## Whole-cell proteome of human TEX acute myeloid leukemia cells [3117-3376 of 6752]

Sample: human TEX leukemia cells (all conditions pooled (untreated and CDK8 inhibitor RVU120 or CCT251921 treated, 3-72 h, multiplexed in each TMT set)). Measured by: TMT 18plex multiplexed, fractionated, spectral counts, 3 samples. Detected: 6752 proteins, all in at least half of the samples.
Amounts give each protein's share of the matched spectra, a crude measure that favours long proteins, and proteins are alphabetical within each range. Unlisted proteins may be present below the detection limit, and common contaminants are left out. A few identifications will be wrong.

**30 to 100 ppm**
Angio-associated migratory cell protein (AAMP); Protein AAR2 homolog (AAR2); sn-1-specific diacylglycerol lipase ABHD11 (ABHD11); Acyl-coenzyme A thioesterase 9, mitochondrial (ACOT9); Actin-related protein 8 (ACTR8); Disintegrin and metalloproteinase domain-containing protein 17 (ADAM17); ATPase family gene 2 protein homolog B (AFG2B); Protein argonaute-1 (AGO1); A-kinase anchor protein 1, mitochondrial (AKAP1); Ankyrin repeat and LEM domain-containing protein 2 (ANKLE2); ADP-ribosylation factor 4 (ARF4); Rho GTPase-activating protein 22 (ARHGAP22); Rho GTPase-activating protein 30 (ARHGAP30); AT-rich interactive domain-containing protein 4A (ARID4A); ADP-ribosylation factor-like protein 3 (ARL3); Armadillo repeat-containing protein 1 (ARMC1); Actin-related protein 2/3 complex subunit 1A (ARPC1A); Actin-related protein 2/3 complex subunit 5-like protein (ARPC5L); Arylsulfatase A (ARSA); Arf-GAP with SH3 domain, ANK repeat and PH domain-containing protein 1 (ASAP1); ATPase family AAA domain-containing protein 2B (ATAD2B); Cysteine protease ATG4B (ATG4B); Autophagy protein 5 (ATG5); Late secretory pathway protein AVL9 homolog (AVL9); Galactosylgalactosylxylosylprotein 3-beta-glucuronosyltransferase 3 (B3GAT3/B3GAT2); Bromodomain adjacent to zinc finger domain protein 2A (BAZ2A); Bcl-2-like protein 13 (BCL2L13).
Mitochondrial chaperone BCS1 (BCS1L); BRCA1-associated protein (BRAP); Bromodomain-containing protein 7 (BRD7); Transcription factor IIIB 90 kDa subunit (BRF1); Bone marrow stromal antigen 2 (BST2); UPF0696 protein C11orf68 (C11orf68); Calcium/calmodulin-dependent protein kinase type II subunit beta (CAMK2B/CAMK2G/CAMK2D/…); Caspase-4 (CASP4/CASP5); Caspase-6 (CASP6); Core-binding factor subunit beta (CBFB); Complement decay-accelerating factor (CD55); CD82 antigen (CD82); Cyclin-dependent kinase inhibitor 2A (CDKN2A/CDKN2B); Chromodomain Y-like protein (CDYL/CDY2A/CDY1); Centromere protein C (CENPC); Putative coiled-coil-helix-coiled-coil-helix domain-containing protein CHCHD2P9, mitochondrial (CHCHD2P9/CHCHD2); Carbohydrate sulfotransferase 13 (CHST13/CHST12); CDGSH iron-sulfur domain-containing protein 1 (CISD1); CCR4-NOT transcription complex subunit 3 (CNOT3); CCR4-NOT transcription complex subunit 6-like (CNOT6L); COP9 signalosome complex subunit 7b (COPS7B); COP9 signalosome complex subunit 8 (COPS8); Quinone oxidoreductase-like protein 1 (CRYZL1); Casein kinase I isoform delta (CSNK1D/CSNK1E); Cystatin-B (CSTB); Uncharacterized protein CXorf38 (CXorf38); Cytochrome P450 20A1 (CYP20A1).
mRNA-decapping enzyme 1A (DCP1A); DCN1-like protein 2 (DCUN1D2/DCUN1D1); DCN1-like protein 5 (DCUN1D5); ATP-dependent DNA helicase DDX31 (DDX31); Probable ATP-dependent RNA helicase DDX52 (DDX52); Peroxisomal 2,4-dienoyl-CoA reductase [(3E)-enoyl-CoA-producing] (DECR2); Putative DENN domain-containing protein 10 B (DENND10P1/DENND10); DEP domain-containing mTOR-interacting protein (DEPTOR); Probable ATP-dependent RNA helicase DHX40 (DHX40); DnaJ homolog subfamily B member 12 (DNAJB12); Protein DOP1B (DOP1B); D-aminoacyl-tRNA deacylase 1 (DTD1); tRNA-dihydrouridine(16/17) synthase [NAD(P)(+)]-like (DUS1L); Dual specificity protein phosphatase 3 (DUSP3); EH domain-binding protein 1-like protein 1 (EHBP1L1); Eukaryotic translation initiation factor 6 (EIF6); ER membrane protein complex subunit 2 (EMC2); ER membrane protein complex subunit 8 (EMC8); GTPase Era, mitochondrial (ERAL1); DNA excision repair protein ERCC-5 (ERCC5); Endoplasmic reticulum-Golgi intermediate compartment protein 1 (ERGIC1); Exosome complex component RRP45 (EXOSC9); FAST kinase domain-containing protein 1, mitochondrial (FASTKD1); Ubiquitin-like FUBI-ribosomal protein eS30 fusion protein (FAU); F-box/LRR-repeat protein 12 (FBXL12); F-box only protein 3 (FBXO3); F-BAR domain only protein 1 (FCHO1).
FAD synthase (FLAD1); FLYWCH-type zinc finger-containing protein 1 (FLYWCH1/FLYWCH2); Lysosomal acid glucosylceramidase (GBA1); mRNA export factor GLE1 (GLE1); Guanine nucleotide-binding protein subunit alpha-15 (GNA15); Bifunctional UDP-N-acetylglucosamine 2-epimerase/N-acetylmannosamine kinase (GNE); Dihydroxyacetone phosphate acyltransferase (GNPAT); N-acetylglucosamine-1-phosphotransferase subunits alpha/beta (GNPTAB); Protein GOLM2 (GOLM2); Golgi phosphoprotein 3-like (GOLPH3L); Alanine aminotransferase 2 (GPT2); General transcription factor IIH subunit 1 (GTF2H1); General transcription factor IIH subunit 2 (GTF2H2/GTF2H2C); Putative GTP-binding protein 6 (GTPBP6); Translation factor GUF1, mitochondrial (GUF1); Histone H3-7 (H3-7); HAUS augmin-like complex subunit 6 (HAUS6); Protein HEXIM1 (HEXIM1); HLA class I histocompatibility antigen, A alpha chain (HLA-A); High mobility group protein 20A (HMG20A); Heparan sulfate 2-O-sulfotransferase 1 (HS2ST1); Huntingtin-interacting protein K (HYPK); Interleukin-3 receptor subunit alpha (IL3RA); U3 small nucleolar ribonucleoprotein protein IMP3 (IMP3); Chromatin-remodeling ATPase INO80 (INO80); Integrator complex subunit 14 (INTS14); Integrin alpha-9 (ITGA9).
Lysine-specific demethylase 2B (KDM2B); Protein KHNYN (KHNYN); Kinesin light chain 3 (KLC3/KLC4); Kelch domain-containing protein 4 (KLHDC4); Protein KRI1 homolog (KRI1); Glutathione S-transferase LANCL1 (LANCL1); Lysocardiolipin acyltransferase 1 (LCLAT1); LIM domain-binding protein 2 (LDB2/LDB1); LEM domain-containing protein 2 (LEMD2); Protein LZIC (LZIC); Mitotic spindle assembly checkpoint protein MAD2A (MAD2L1); Endoplasmic reticulum mannosyl-oligosaccharide 1,2-alpha-mannosidase (MAN1B1); Alpha-mannosidase 2x (MAN2A2); Mitogen-activated protein kinase kinase kinase 20 (MAP3K20); Mitogen-activated protein kinase kinase kinase 4 (MAP3K4); Mitogen-activated protein kinase 9 (MAPK9); MAP kinase-activated protein kinase 2 (MAPKAPK2); Mediator of RNA polymerase II transcription subunit 15 (MED15); Methyltransferase-like 26 (METTL26); Mitochondrial dynamics protein MIEF1 (MIEF1); MIF4G domain-containing protein (MIF4GD); Mis18-binding protein 1 (MIS18BP1); MOB kinase activator 1B (MOB1B/MOB1A); Large ribosomal subunit protein mL40 (MRPL40); Large ribosomal subunit protein mL48 (MRPL48); Small ribosomal subunit protein uS15m (MRPS15); Large ribosomal subunit protein mL66 (MRPS18A).
Small ribosomal subunit protein mS40 (MRPS18B); Small ribosomal subunit protein mS26 (MRPS26); Small ribosomal subunit protein bS1m (MRPS28); Mitochondrial ribosome-associated GTPase 1 (MTG1); Phosphatidylinositol-3,5-bisphosphate 3-phosphatase MTMR6 (MTMR6); Metaxin-1 (MTX1); Mevalonate kinase (MVK); Myosin-14 (MYH14); Nuclear cap-binding protein subunit 3 (NCBP3); NADH dehydrogenase [ubiquinone] iron-sulfur protein 5 (NDUFS5); NADH dehydrogenase [ubiquinone] iron-sulfur protein 8, mitochondrial (NDUFS8); NF-X1-type zinc finger protein NFXL1 (NFXL1); Nuclear transcription factor Y subunit gamma (NFYC); H/ACA ribonucleoprotein complex subunit 2 (NHP2); Nitric oxide synthase-interacting protein (NOSIP); Neuroplastin (NPTN); Nuclear receptor-binding protein (NRBP1); Histone-lysine N-methyltransferase NSD2 (NSD2); NudC domain-containing protein 3 (NUDCD3); Acyl-coenzyme A diphosphatase NUDT19 (NUDT19); ADP-ribose pyrophosphatase, mitochondrial (NUDT9); PAN2-PAN3 deadenylation complex subunit PAN3 (PAN3); Poly [ADP-ribose] polymerase 2 (PARP2); Pre-mRNA cleavage complex 2 protein Pcf11 (PCF11); PEST proteolytic signal-containing nuclear protein (PCNP); 3-phosphoinositide-dependent protein kinase 1 (PDPK1/PDPK2P); Peroxisomal membrane protein PEX14 (PEX14).
Glycerol-3-phosphate phosphatase (PGP); Lysine-specific demethylase PHF2 (PHF2); PHD finger protein 3 (PHF3); GPI-anchor transamidase component PIGS (PIGS); PIH1 domain-containing protein 1 (PIH1D1); Phosphatidylinositol 4,5-bisphosphate 3-kinase catalytic subunit beta isoform (PIK3CB); PIN2/TERF1-interacting telomerase inhibitor 1 (PINX1); 5'-3' exonuclease PLD3 (PLD3); Phospholipid scramblase 1 (PLSCR1); Pyridoxine-5'-phosphate oxidase (PNPO); DNA-directed RNA polymerase II subunit RPB11-a (POLR2J/POLR2J3); Serine/threonine-protein phosphatase PP1-beta catalytic subunit (PPP1CB); Serine/threonine-protein phosphatase 2A 56 kDa regulatory subunit beta isoform (PPP2R5B/PPP2R5E); Interferon-inducible double-stranded RNA-dependent protein kinase activator A (PRKRA); Pre-mRNA-splicing factor 18 (PRPF18); Ribose-phosphate pyrophosphokinase 1 (PRPS1); Protein PRRC1 (PRRC1); Phosphoserine phosphatase (PSPH); N-acetyltaurine hydrolase (PTER); Prostaglandin reductase 3 (PTGR3); Tyrosine-protein phosphatase non-receptor type 7 (PTPN7); Partner of Y14 and mago (PYM1); Ras-related C3 botulinum toxin substrate 1 (RAC1); Helicase ARIP4 (RAD54L2); Putative RNA-binding protein 15B (RBM15B); RNA-binding protein 45 (RBM45); RCC1-like G exchanging factor-like protein (RCC1L).
Retinol dehydrogenase 14 (RDH14); Regulator of G-protein signaling 14 (RGS14); GTP-binding protein Rheb (RHEB); Rho-related GTP-binding protein RhoF (RHOF); E3 ubiquitin-protein ligase RNF130 (RNF130); mRNA-capping enzyme (RNGTT); Ras-related GTP-binding protein C (RRAGC); RRP15-like protein (RRP15); Replication termination factor 2 (RTF2); Runt-related transcription factor 1 (RUNX1); Retinoic acid receptor RXR-beta (RXRB); Protein S100-A8 (S100A8); SAP domain-containing ribonucleoprotein (SARNP); Stromal cell-derived factor 2 (SDF2); Neutral amino acid transporter B(0) (SLC1A5); Mitochondrial thiamine pyrophosphate carrier (SLC25A19); Stromal membrane-associated protein 2 (SMAP2); Nonsense-mediated mRNA decay factor SMG9 (SMG9); Small nuclear ribonucleoprotein Sm D1 (SNRPD1); Nuclear autoantigen Sp-100 (SP100); Sp110 nuclear body protein (SP110); Sperm-associated antigen 5 (SPAG5); Sperm-associated antigen 7 (SPAG7); Squalene monooxygenase (SQLE); Translocon-associated protein subunit delta (SSR4); Signal-transducing adaptor protein 1 (STAP1); Striatin-4 (STRN4).
Surfeit locus protein 1 (SURF1); Transcription initiation factor TFIID subunit 5 (TAF5); Antigen peptide transporter 1 (TAP1); Thrombospondin-1 (THBS1); Transmembrane emp24 domain-containing protein 1 (TMED1); Thioredoxin-related transmembrane protein 2 (TMX2); TNFAIP3-interacting protein 1 (TNIP1); Tensin-2 (TNS2/TNS3/TNS1); DNA topoisomerase 3-alpha (TOP3A); Thiopurine S-methyltransferase (TPMT); TNF receptor-associated factor 2 (TRAF2); E3 ubiquitin-protein ligase TRIM11 (TRIM11); Multifunctional methyltransferase subunit TRM112-like protein (TRMT112); tRNA (adenine(58)-N(1))-methyltransferase non-catalytic subunit TRM6 (TRMT6); Titin (TTN); Gamma-tubulin complex component 6 (TUBGCP6); Ubiquitin-conjugating enzyme E2 G1 (UBE2G1); Uridine-cytidine kinase 2 (UCK2/UCK1); E3 ubiquitin-protein ligase UHRF2 (UHRF2); Protein unc-119 homolog B (UNC119B); Cytochrome b-c1 complex subunit 6-like, mitochondrial (UQCRHL/UQCRH); Unconventional prefoldin RPB5 interactor 1 (URI1); Upstream stimulatory factor 2 (USF2); Ubiquitin carboxyl-terminal hydrolase 3 (USP3); Ubiquitin carboxyl-terminal hydrolase 36 (USP36); Ubiquitin carboxyl-terminal hydrolase 6 (USP6/USP32); U3 small nucleolar RNA-associated protein 25 homolog (UTP25).
Vesicle-associated membrane protein 7 (VAMP7); Vesicle-associated membrane protein 8 (VAMP8); Vacuolar protein-sorting-associated protein 25 (VPS25); Vesicle transport through interaction with t-SNAREs homolog 1A (VTI1A); WD repeat-containing protein 7 (WDR7); WD repeat domain phosphoinositide-interacting protein 2 (WIPI2); Protein Wiz (WIZ); Bifunctional 3'-5' exonuclease/ATP-dependent helicase WRN (WRN); Synaptobrevin homolog YKT6 (YKT6); Zinc finger and BTB domain-containing protein 16 (ZBTB16); Zinc finger CCCH domain-containing protein 7A (ZC3H7A); Zinc finger C3HC-type protein 1 (ZC3HC1); Zinc finger E-box-binding homeobox 2 (ZEB2); Zinc finger MIZ domain-containing protein 1 (ZMIZ1); Zinc finger protein 592 (ZNF592/ZNF532); Zinc finger protein 706 (ZNF706); Zinc finger protein 787 (ZNF787).